Title: Proteome of mock-infected human Huh7 hepatoma cells at 24 hours (1 to 263 of 6853)

Huh7 is a human cell line derived from a hepatocellular carcinoma and is widely used to grow coronaviruses. These cells were mock-infected and harvested after 24 hours as the uninfected reference for a MERS-CoV infection experiment. Whole-cell proteins were labelled with isobaric TMTpro tags and quantified by fractionated LC-MS/MS.

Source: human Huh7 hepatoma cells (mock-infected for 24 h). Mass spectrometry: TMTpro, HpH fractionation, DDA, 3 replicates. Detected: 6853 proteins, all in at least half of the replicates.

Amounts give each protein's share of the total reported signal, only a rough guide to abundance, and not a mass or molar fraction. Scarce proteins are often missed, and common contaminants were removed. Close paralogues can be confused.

rank	gene name	protein name	organism	abundance (%)
1	H4C1	Histone H4	Homo sapiens	1.2
2	GAPDH	Glyceraldehyde-3-phosphate dehydrogenase	Homo sapiens	0.77
3	H3-3A	Histone H3.3	Homo sapiens	0.66
4	HSPA5	Endoplasmic reticulum chaperone BiP	Homo sapiens	0.64
5	SPTAN1	Spectrin alpha chain, non-erythrocytic 1	Homo sapiens	0.57
6	FASN	Fatty acid synthase	Homo sapiens	0.51
7	CALR	Calreticulin	Homo sapiens	0.49
8	HSPD1	60 kDa heat shock protein, mitochondrial	Homo sapiens	0.49
9	HSP90B1	Endoplasmin	Homo sapiens	0.48
10	EEF2	Elongation factor 2	Homo sapiens	0.43
11	SPTBN1	Spectrin beta chain, non-erythrocytic 1	Homo sapiens	0.42
12	PDIA4	Protein disulfide-isomerase A4	Homo sapiens	0.42
13	NCL	Nucleolin	Homo sapiens	0.42
14	RRBP1	Ribosome-binding protein 1	Homo sapiens	0.41
15	HNRNPA1	Heterogeneous nuclear ribonucleoprotein A1	Homo sapiens	0.4
16	P4HB	Protein disulfide-isomerase	Homo sapiens	0.39
17	AHNAK	Neuroblast differentiation-associated protein AHNAK	Homo sapiens	0.38
18	KRT18	Keratin, type I cytoskeletal 18	Homo sapiens	0.37
19	PRKDC	DNA-dependent protein kinase catalytic subunit	Homo sapiens	0.33
20	HNRNPU	Heterogeneous nuclear ribonucleoprotein U	Homo sapiens	0.32
21	HSPA9	Stress-70 protein, mitochondrial	Homo sapiens	0.31
22	PKM	Pyruvate kinase PKM	Homo sapiens	0.3
23	NPM1	Nucleophosmin	Homo sapiens	0.29
24	PDIA3	Protein disulfide-isomerase A3	Homo sapiens	0.28
25	HSP90AB1	Heat shock protein HSP 90-beta	Homo sapiens	0.27
26	PRDX1	Peroxiredoxin-1	Homo sapiens	0.26
27	PLEC	Plectin	Homo sapiens	0.24
28	H2BC18	Histone H2B type 2-F	Homo sapiens	0.24
29	DYNC1H1	Cytoplasmic dynein 1 heavy chain 1	Homo sapiens	0.24
30	MTTP	Microsomal triglyceride transfer protein large subunit	Homo sapiens	0.23
31	CALM1	Calmodulin-1	Homo sapiens	0.23
32	ALDOA	Fructose-bisphosphate aldolase A	Homo sapiens	0.22
33	ENO1	Alpha-enolase	Homo sapiens	0.22
34	PARP1	Poly [ADP-ribose] polymerase 1	Homo sapiens	0.22
35	HNRNPA2B1	Heterogeneous nuclear ribonucleoproteins A2/B1	Homo sapiens	0.21
36	MYH9	Myosin-9	Homo sapiens	0.21
37	AHCY	Adenosylhomocysteinase	Homo sapiens	0.2
38	HSPE1	10 kDa heat shock protein, mitochondrial	Homo sapiens	0.2
39	CANX	Calnexin	Homo sapiens	0.2
40	ATP5F1B	ATP synthase F(1) complex subunit beta, mitochondrial	Homo sapiens	0.2
41	HSPA8	Heat shock cognate 71 kDa protein	Homo sapiens	0.2
42	HSP90AA1	Heat shock protein HSP 90-alpha	Homo sapiens	0.2
43	VCP	Transitional endoplasmic reticulum ATPase	Homo sapiens	0.19
44	RPS3	Small ribosomal subunit protein uS3	Homo sapiens	0.19
45	LMNB1	Lamin-B1	Homo sapiens	0.19
46	FLNB	Filamin-B	Homo sapiens	0.19
47	ACSL4	Long-chain-fatty-acid--CoA ligase 4	Homo sapiens	0.18
48	SCP2	Sterol carrier protein 2	Homo sapiens	0.18
49	ACTN4	Alpha-actinin-4	Homo sapiens	0.18
50	LRPPRC	Leucine-rich PPR motif-containing protein, mitochondrial	Homo sapiens	0.18
51	HNRNPM	Heterogeneous nuclear ribonucleoprotein M	Homo sapiens	0.18
52	LMNA	Prelamin-A/C	Homo sapiens	0.18
53	EEF1G	Elongation factor 1-gamma	Homo sapiens	0.18
54	GANAB	Neutral alpha-glucosidase AB	Homo sapiens	0.17
55	HMGB1	High mobility group protein B1	Homo sapiens	0.17
56	CLTC	Clathrin heavy chain 1	Homo sapiens	0.17
57	TLN1	Talin-1	Homo sapiens	0.17
58	CKAP4	Cytoskeleton-associated protein 4	Homo sapiens	0.17
59	FLNA	Filamin-A	Homo sapiens	0.17
60	RPN1	Dolichyl-diphosphooligosaccharide--protein glycosyltransferase subunit 1	Homo sapiens	0.17
61	H1-5	Histone H1.5	Homo sapiens	0.16
62	PC	Pyruvate carboxylase, mitochondrial	Homo sapiens	0.16
63	EEF1A1	Elongation factor 1-alpha 1	Homo sapiens	0.16
64	ATP5F1A	ATP synthase F(1) complex subunit alpha, mitochondrial	Homo sapiens	0.16
65	TPI1	Triosephosphate isomerase	Homo sapiens	0.16
66	HNRNPL	Heterogeneous nuclear ribonucleoprotein L	Homo sapiens	0.16
67	H3-7	Histone H3-7	Homo sapiens	0.16
68	KTN1	Kinectin	Homo sapiens	0.16
69	RPL7	Large ribosomal subunit protein uL30	Homo sapiens	0.15
70	HNRNPK	Heterogeneous nuclear ribonucleoprotein K	Homo sapiens	0.15
71	PPIA	Peptidyl-prolyl cis-trans isomerase A	Homo sapiens	0.15
72	ANXA6	Annexin A6	Homo sapiens	0.15
73	HSD17B4	Peroxisomal multifunctional enzyme type 2	Homo sapiens	0.15
74	ALDH18A1	Delta-1-pyrroline-5-carboxylate synthase	Homo sapiens	0.15
75	EIF4A1	Eukaryotic initiation factor 4A-I	Homo sapiens	0.14
76	TPR	Nucleoprotein TPR	Homo sapiens	0.14
77	MYH10	Myosin-10	Homo sapiens	0.14
78	IGF2BP1	Insulin-like growth factor 2 mRNA-binding protein 1	Homo sapiens	0.14
79	ALDH1A1	Aldehyde dehydrogenase 1A1	Homo sapiens	0.14
80	MKI67	Proliferation marker protein Ki-67	Homo sapiens	0.14
81	PRPF8	Pre-mRNA-processing-splicing factor 8	Homo sapiens	0.14
82	LDHA	L-lactate dehydrogenase A chain	Homo sapiens	0.13
83	ATP1A1	Sodium/potassium-transporting ATPase subunit alpha-1	Homo sapiens	0.13
84	SFPQ	Splicing factor, proline- and glutamine-rich	Homo sapiens	0.13
85	EPRS1	Bifunctional glutamate/proline--tRNA ligase	Homo sapiens	0.13
86	STIP1	Stress-induced-phosphoprotein 1	Homo sapiens	0.13
87	ATP2A2	Sarcoplasmic/endoplasmic reticulum calcium ATPase 2	Homo sapiens	0.13
88	ACLY	ATP-citrate synthase	Homo sapiens	0.13
89	CCT5	T-complex protein 1 subunit epsilon	Homo sapiens	0.13
90	HYOU1	Hypoxia up-regulated protein 1	Homo sapiens	0.13
91	HNRNPA3	Heterogeneous nuclear ribonucleoprotein A3	Homo sapiens	0.12
92	TUFM	Elongation factor Tu, mitochondrial	Homo sapiens	0.12
93	ANXA2	Annexin A2	Homo sapiens	0.12
94	HNRNPC	Heterogeneous nuclear ribonucleoproteins C1/C2	Homo sapiens	0.12
95	RPL3	Large ribosomal subunit protein uL3	Homo sapiens	0.12
96	CCT2	T-complex protein 1 subunit beta	Homo sapiens	0.12
97	SND1	Staphylococcal nuclease domain-containing protein 1	Homo sapiens	0.12
98	PRKCSH	Glucosidase 2 subunit beta	Homo sapiens	0.12
99	PPIB	Peptidyl-prolyl cis-trans isomerase B	Homo sapiens	0.12
100	XRCC5	X-ray repair cross-complementing protein 5	Homo sapiens	0.12
101	SNRNP200	U5 small nuclear ribonucleoprotein 200 kDa helicase	Homo sapiens	0.12
102	PFN1	Profilin-1	Homo sapiens	0.11
103	NONO	Non-POU domain-containing octamer-binding protein	Homo sapiens	0.11
104	CALU	Calumenin	Homo sapiens	0.11
105	CCT8	T-complex protein 1 subunit theta	Homo sapiens	0.11
106	DHX9	ATP-dependent RNA helicase A	Homo sapiens	0.11
107	ADAR	Double-stranded RNA-specific adenosine deaminase	Homo sapiens	0.11
108	GCN1	Stalled ribosome sensor GCN1	Homo sapiens	0.11
109	GSTP1	Glutathione S-transferase P	Homo sapiens	0.11
110	TRIM28	Transcription intermediary factor 1-beta	Homo sapiens	0.11
111	MATR3	Matrin-3	Homo sapiens	0.11
112	PTMS	Parathymosin	Homo sapiens	0.11
113	IDH1	Isocitrate dehydrogenase [NADP] cytoplasmic	Homo sapiens	0.11
114	MAP4	Microtubule-associated protein 4	Homo sapiens	0.11
115	RPS9	Small ribosomal subunit protein uS4	Homo sapiens	0.11
116	XRCC6	X-ray repair cross-complementing protein 6	Homo sapiens	0.11
117	GPI	Glucose-6-phosphate isomerase	Homo sapiens	0.11
118	EIF3A	Eukaryotic translation initiation factor 3 subunit A	Homo sapiens	0.11
119	HDLBP	Vigilin	Homo sapiens	0.11
120	HSPA4	Heat shock 70 kDa protein 4	Homo sapiens	0.11
121	GOT2	Aspartate aminotransferase, mitochondrial	Homo sapiens	0.11
122	RPL6	Large ribosomal subunit protein eL6	Homo sapiens	0.11
123	HADHA	Trifunctional enzyme subunit alpha, mitochondrial	Homo sapiens	0.11
124	IMMT	MICOS complex subunit MIC60	Homo sapiens	0.11
125	SF3B1	Splicing factor 3B subunit 1	Homo sapiens	0.11
126	DDX21	Nucleolar RNA helicase 2	Homo sapiens	0.1
127	PTBP1	Polypyrimidine tract-binding protein 1	Homo sapiens	0.1
128	EEA1	Early endosome antigen 1	Homo sapiens	0.1
129	MDH2	Malate dehydrogenase, mitochondrial	Homo sapiens	0.1
130	ETFB	Electron transfer flavoprotein subunit beta	Homo sapiens	0.1
131	SLC25A3	Solute carrier family 25 member 3	Homo sapiens	0.1
132	RPS19	Small ribosomal subunit protein eS19	Homo sapiens	0.1
133	RPL10A	Large ribosomal subunit protein uL1	Homo sapiens	0.1
134	RPL7A	Large ribosomal subunit protein eL8	Homo sapiens	0.099
135	VDAC1	Non-selective voltage-gated ion channel VDAC1	Homo sapiens	0.099
136	COPA	Coatomer subunit alpha	Homo sapiens	0.099
137	EIF4G1	Eukaryotic translation initiation factor 4 gamma 1	Homo sapiens	0.099
138	TALDO1	Transaldolase	Homo sapiens	0.097
139	YWHAE	14-3-3 protein epsilon	Homo sapiens	0.097
140	RANBP2	E3 SUMO-protein ligase RanBP2	Homo sapiens	0.097
141	SOD2	Superoxide dismutase [Mn], mitochondrial	Homo sapiens	0.097
142	DDX3X	ATP-dependent RNA helicase DDX3X	Homo sapiens	0.096
143	SF3B3	Splicing factor 3B subunit 3	Homo sapiens	0.096
144	RPL21	Large ribosomal subunit protein eL21	Homo sapiens	0.096
145	IDH2	Isocitrate dehydrogenase [NADP], mitochondrial	Homo sapiens	0.096
146	HSPB1	Heat shock protein beta-1	Homo sapiens	0.096
147	PGK1	Phosphoglycerate kinase 1	Homo sapiens	0.096
148	HNRNPD	Heterogeneous nuclear ribonucleoprotein D0	Homo sapiens	0.095
149	TFRC	Transferrin receptor protein 1	Homo sapiens	0.095
150	CCT3	T-complex protein 1 subunit gamma	Homo sapiens	0.094
151	FUS	RNA-binding protein FUS	Homo sapiens	0.093
152	PSMD2	26S proteasome non-ATPase regulatory subunit 2	Homo sapiens	0.092
153	TOP1	DNA topoisomerase 1	Homo sapiens	0.092
154	RPS2	Small ribosomal subunit protein uS5	Homo sapiens	0.091
155	TKT	Transketolase	Homo sapiens	0.091
156	EPB41L2	Band 4.1-like protein 2	Homo sapiens	0.091
157	SMC1A	Structural maintenance of chromosomes protein 1A	Homo sapiens	0.09
158	PHB2	Prohibitin-2	Homo sapiens	0.09
159	VIL1	Villin-1	Homo sapiens	0.089
160	CCT4	T-complex protein 1 subunit delta	Homo sapiens	0.088
161	NQO1	NAD(P)H dehydrogenase [quinone] 1	Homo sapiens	0.088
162	PRDX3	Thioredoxin-dependent peroxide reductase, mitochondrial	Homo sapiens	0.088
163	SMC3	Structural maintenance of chromosomes protein 3	Homo sapiens	0.087
164	RPL4	Large ribosomal subunit protein uL4	Homo sapiens	0.087
165	FKBP4	Peptidyl-prolyl cis-trans isomerase FKBP4	Homo sapiens	0.087
166	CTSD	Cathepsin D	Homo sapiens	0.087
167	PRDX6	Peroxiredoxin-6	Homo sapiens	0.086
168	NHERF1	Na(+)/H(+) exchange regulatory cofactor NHE-RF1	Homo sapiens	0.086
169	TCOF1	Treacle protein	Homo sapiens	0.086
170	RPS13	Small ribosomal subunit protein uS15	Homo sapiens	0.086
171	ACSL3	Fatty acid CoA ligase Acsl3	Homo sapiens	0.086
172	SEPTIN9	Septin-9	Homo sapiens	0.085
173	CAND1	Cullin-associated NEDD8-dissociated protein 1	Homo sapiens	0.085
174	COL2A1	Collagen alpha-1(II) chain	Homo sapiens	0.085
175	MCM3	DNA replication licensing factor MCM3	Homo sapiens	0.085
176	ECHS1	Enoyl-CoA hydratase, mitochondrial	Homo sapiens	0.084
177	UBA1	Ubiquitin-like modifier-activating enzyme 1	Homo sapiens	0.084
178	UGGT1	UDP-glucose:glycoprotein glucosyltransferase 1	Homo sapiens	0.084
179	SF3B2	Splicing factor 3B subunit 2	Homo sapiens	0.084
180	P4HA1	Prolyl 4-hydroxylase subunit alpha-1	Homo sapiens	0.082
181	RACK1	Small ribosomal subunit protein RACK1	Homo sapiens	0.082
182	GOLGB1	Golgin subfamily B member 1	Homo sapiens	0.082
183	RPS3A	Small ribosomal subunit protein eS1	Homo sapiens	0.082
184	AARS1	Alanine--tRNA ligase, cytoplasmic	Homo sapiens	0.082
185	DSP	Desmoplakin	Homo sapiens	0.082
186	DLD	Dihydrolipoyl dehydrogenase, mitochondrial	Homo sapiens	0.081
187	GOLGA4	Golgin subfamily A member 4	Homo sapiens	0.081
188	PSMD11	26S proteasome non-ATPase regulatory subunit 11	Homo sapiens	0.081
189	ALDH2	Aldehyde dehydrogenase, mitochondrial	Homo sapiens	0.081
190	LMNB2	Lamin-B2	Homo sapiens	0.08
191	RPL18A	Large ribosomal subunit protein eL20	Homo sapiens	0.08
192	PTMA	Prothymosin alpha	Homo sapiens	0.08
193	UTRN	Utrophin	Homo sapiens	0.08
194	HUWE1	E3 ubiquitin-protein ligase HUWE1	Homo sapiens	0.08
195	CCT6A	T-complex protein 1 subunit zeta	Homo sapiens	0.079
196	UCHL1	Ubiquitin carboxyl-terminal hydrolase isozyme L1	Homo sapiens	0.078
197	RPN2	Dolichyl-diphosphooligosaccharide--protein glycosyltransferase subunit 2	Homo sapiens	0.078
198	RBM14	RNA-binding protein 14	Homo sapiens	0.078
199	PGM1	Phosphoglucomutase-1	Homo sapiens	0.077
200	TCP1	T-complex protein 1 subunit alpha	Homo sapiens	0.077
201	VARS1	Valine--tRNA ligase	Homo sapiens	0.077
202	CCT7	T-complex protein 1 subunit eta	Homo sapiens	0.077
203	PDCD6IP	Programmed cell death 6-interacting protein	Homo sapiens	0.077
204	EIF5A	Eukaryotic translation initiation factor 5A-1	Homo sapiens	0.077
205	CALD1	Caldesmon	Homo sapiens	0.076
206	IARS1	Isoleucine--tRNA ligase, cytoplasmic	Homo sapiens	0.076
207	SRSF1	Serine/arginine-rich splicing factor 1	Homo sapiens	0.076
208	NOLC1	Nucleolar and coiled-body phosphoprotein 1	Homo sapiens	0.076
209	SHMT2	Serine hydroxymethyltransferase, mitochondrial	Homo sapiens	0.075
210	KARS1	Lysine--tRNA ligase	Homo sapiens	0.075
211	TOP2B	DNA topoisomerase 2-beta	Homo sapiens	0.075
212	PHGDH	D-3-phosphoglycerate dehydrogenase	Homo sapiens	0.075
213	SDHA	Succinate dehydrogenase [ubiquinone] flavoprotein subunit, mitochondrial	Homo sapiens	0.075
214	CSE1L	Exportin-2	Homo sapiens	0.075
215	DDB1	DNA damage-binding protein 1	Homo sapiens	0.075
216	ERP29	Endoplasmic reticulum resident protein 29	Homo sapiens	0.074
217	DHX30	ATP-dependent RNA helicase DHX30	Homo sapiens	0.074
218	PABPC1	Polyadenylate-binding protein 1	Homo sapiens	0.073
219	HDGF	Hepatoma-derived growth factor	Homo sapiens	0.073
220	NUDC	Nuclear migration protein nudC	Homo sapiens	0.073
221	CAP1	Adenylyl cyclase-associated protein 1	Homo sapiens	0.073
222	COPB2	Coatomer subunit beta'	Homo sapiens	0.073
223	EIF4A3	Eukaryotic initiation factor 4A-III	Homo sapiens	0.072
224	ADH5	Alcohol dehydrogenase class-3	Homo sapiens	0.072
225	ILF3	Interleukin enhancer-binding factor 3	Homo sapiens	0.072
226	VDAC3	Non-selective voltage-gated ion channel VDAC3	Homo sapiens	0.072
227	HSD17B11	Estradiol 17-beta-dehydrogenase 11	Homo sapiens	0.071
228	NUMA1	Nuclear mitotic apparatus protein 1	Homo sapiens	0.071
229	IQGAP2	Ras GTPase-activating-like protein IQGAP2	Homo sapiens	0.071
230	TOP2A	DNA topoisomerase 2-alpha	Homo sapiens	0.07
231	GTF2I	General transcription factor II-I	Homo sapiens	0.07
232	IQGAP1	Ras GTPase-activating-like protein IQGAP1	Homo sapiens	0.07
233	SERPINH1	Serpin H1	Homo sapiens	0.07
234	PGAM1	Phosphoglycerate mutase 1	Homo sapiens	0.07
235	RPL5	Large ribosomal subunit protein uL18	Homo sapiens	0.07
236	MCM6	DNA replication licensing factor MCM6	Homo sapiens	0.07
237	POR	NADPH--cytochrome P450 reductase	Homo sapiens	0.07
238	VAPA	Vesicle-associated membrane protein-associated protein A	Homo sapiens	0.07
239	WDR1	WD repeat-containing protein 1	Homo sapiens	0.069
240	FADS2	Acyl-CoA 6-desaturase	Homo sapiens	0.069
241	RPLP2	Large ribosomal subunit protein P2	Homo sapiens	0.069
242	QARS1	Glutamine--tRNA ligase	Homo sapiens	0.069
243	PLIN2	Perilipin-2	Homo sapiens	0.069
244	FN1	Fibronectin	Homo sapiens	0.069
245	SEC31A	Protein transport protein Sec31A	Homo sapiens	0.069
246	EIF3B	Eukaryotic translation initiation factor 3 subunit B	Homo sapiens	0.069
247	DBN1	Drebrin	Homo sapiens	0.068
248	AIFM1	Apoptosis-inducing factor 1, mitochondrial	Homo sapiens	0.068
249	S	Spike glycoprotein	Middle East respiratory syndrome-related coronavirus	0.068
250	RPS6KA3	Ribosomal protein S6 kinase alpha-3	Homo sapiens	0.068
251	GARS1	Glycine--tRNA ligase	Homo sapiens	0.068
252	FABP1	Fatty acid-binding protein, liver	Homo sapiens	0.068
253	IARS2	Isoleucine--tRNA ligase, mitochondrial	Homo sapiens	0.067
254	NUP210	Nuclear pore membrane glycoprotein 210	Homo sapiens	0.067
255	ACIN1	Apoptotic chromatin condensation inducer in the nucleus	Homo sapiens	0.067
256	UPF1	Regulator of nonsense transcripts 1	Homo sapiens	0.067
257	MCM2	DNA replication licensing factor MCM2	Homo sapiens	0.067
258	ACTN1	Alpha-actinin-1	Homo sapiens	0.067
259	VCL	Vinculin	Homo sapiens	0.067
260	ATIC	Bifunctional purine biosynthesis protein ATIC	Homo sapiens	0.067
261	CTTN	Src substrate cortactin	Homo sapiens	0.067
262	DARS1	Aspartate--tRNA ligase, cytoplasmic	Homo sapiens	0.067
263	CKB	Creatine kinase B-type	Homo sapiens	0.067

The most abundant proteins are ones expected in any cultured cell: histones, glycolytic enzymes such as GAPDH, ER chaperones (BiP, endoplasmin, calreticulin) and spectrins. Microsomal triglyceride transfer protein (MTTP) and keratin 18 sit high in the list, which fits the lipoprotein-secreting, epithelial character of hepatoma cells.